## MRPL55 – Mitochondrial ribosomal protein L55 in Chlorocebus sabaeus

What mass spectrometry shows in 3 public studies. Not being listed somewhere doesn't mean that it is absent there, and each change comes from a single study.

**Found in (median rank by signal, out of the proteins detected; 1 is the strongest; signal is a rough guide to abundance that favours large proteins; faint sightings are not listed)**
• Vero E6 cells (Chlorocebus sabaeus with Severe acute respiratory syndrome coronavirus 2) — rank 2100 of 4300 (2 studies, 990 to 3100)
• COS-7 cells — rank 3000 of 7900 (1 study)
• Vero E6 cells — rank 3200 of 6100 (1 study)